# SCO4858, Putative succinate dehydrogenase membrane subunit in Streptomyces coelicolor

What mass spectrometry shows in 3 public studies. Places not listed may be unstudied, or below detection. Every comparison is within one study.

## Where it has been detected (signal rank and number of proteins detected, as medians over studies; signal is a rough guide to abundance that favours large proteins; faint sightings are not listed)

* cultured cells — no. 700 of 1800 (3 studies, 380 to 840)

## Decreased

* Streptomyces coelicolor colonies grown on SFM agar; strain 2H1A vs wild type: 1.5× (n=3)
* Streptomyces coelicolor colonies grown on SFM agar; strain 8H1B vs wild type: 1.6× (n=3)